## Proteins co-immunoprecipitated with protein phosphatase 1 versus control IgG from uninfected human foreskin fibroblasts at 4 hours

Protein phosphatase 1 (PP1) is a major serine/threonine phosphatase whose catalytic subunit gets its substrate specificity from many regulatory partner proteins. Here PP1 was immunoprecipitated from lysates of mock-infected human foreskin fibroblasts, and the captured proteins were compared with those pulled down by a non-specific control IgG. Proteins enriched by the PP1 antibody are candidate members of PP1 complexes.

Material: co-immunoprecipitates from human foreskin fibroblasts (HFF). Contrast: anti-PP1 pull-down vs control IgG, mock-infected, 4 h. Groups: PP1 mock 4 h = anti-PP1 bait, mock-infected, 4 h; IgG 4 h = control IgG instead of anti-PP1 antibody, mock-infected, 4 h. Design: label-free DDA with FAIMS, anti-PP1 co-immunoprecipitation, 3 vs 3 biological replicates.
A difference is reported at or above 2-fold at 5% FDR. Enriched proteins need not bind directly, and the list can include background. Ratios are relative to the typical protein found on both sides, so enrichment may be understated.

Of 245 proteins compared, 18 were enriched.

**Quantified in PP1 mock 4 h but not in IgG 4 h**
{"gene": "PPP1R2/PPP1R2B", "accession": "P41236", "protein_name": "Protein phosphatase inhibitor 2", "replicates_detected": "3/3"}
{"gene": "PPP1R18", "accession": "Q6NYC8", "protein_name": "Phostensin", "replicates_detected": "3/3"}
{"gene": "PPP1CC", "accession": "P36873", "protein_name": "Serine/threonine-protein phosphatase PP1-gamma catalytic subunit", "replicates_detected": "3/3"}
{"gene": "PPP1R8", "accession": "Q12972", "protein_name": "Nuclear inhibitor of protein phosphatase 1", "replicates_detected": "3/3"}
{"gene": "TRAPPC14", "accession": "Q8WVR3", "protein_name": "Trafficking protein particle complex subunit 14", "replicates_detected": "3/3"}
{"gene": "TRAPPC10", "accession": "P48553", "protein_name": "Trafficking protein particle complex subunit 10", "replicates_detected": "3/3"}
{"gene": "TRAPPC3", "accession": "O43617", "protein_name": "Trafficking protein particle complex subunit 3", "replicates_detected": "3/3"}
{"gene": "TRAPPC9", "accession": "Q96Q05", "protein_name": "Trafficking protein particle complex subunit 9", "replicates_detected": "3/3"}
{"gene": "SLC25A24", "accession": "Q6NUK1", "protein_name": "Mitochondrial adenyl nucleotide antiporter SLC25A24", "replicates_detected": "3/3"}
{"gene": "SH3PXD2B", "accession": "A1X283", "protein_name": "SH3 and PX domain-containing protein 2B", "replicates_detected": "3/3"}
{"gene": "TRAPPC2L", "accession": "Q9UL33", "protein_name": "Trafficking protein particle complex subunit 2-like protein", "replicates_detected": "3/3"}
{"gene": "TRAPPC5", "accession": "Q8IUR0", "protein_name": "Trafficking protein particle complex subunit 5", "replicates_detected": "3/3"}
{"gene": "URI1", "accession": "O94763", "protein_name": "Unconventional prefoldin RPB5 interactor 1", "replicates_detected": "3/3"}
{"gene": "DNAAF10", "accession": "Q96MX6", "protein_name": "Dynein axonemal assembly factor 10", "replicates_detected": "3/3"}
{"gene": "CNST", "accession": "Q6PJW8", "protein_name": "Consortin", "replicates_detected": "3/3"}
{"gene": "TRAPPC6B", "accession": "Q86SZ2", "protein_name": "Trafficking protein particle complex subunit 6B", "replicates_detected": "3/3"}
{"gene": "GNPAT", "accession": "O15228", "protein_name": "Dihydroxyacetone phosphate acyltransferase", "replicates_detected": "3/3"}
{"gene": "PPP1R11", "accession": "O60927", "protein_name": "E3 ubiquitin-protein ligase PPP1R11", "replicates_detected": "3/3"}

The PP1-gamma catalytic subunit and well-known PP1 regulators are at the top: inhibitor-2, nuclear inhibitor of PP1 (NIPP1) and phostensin. Several subunits of the TRAPP membrane-trafficking complex were also found only with the PP1 antibody, so PP1 may associate with this complex. Co-immunoprecipitation does not distinguish direct binding from association through a larger complex.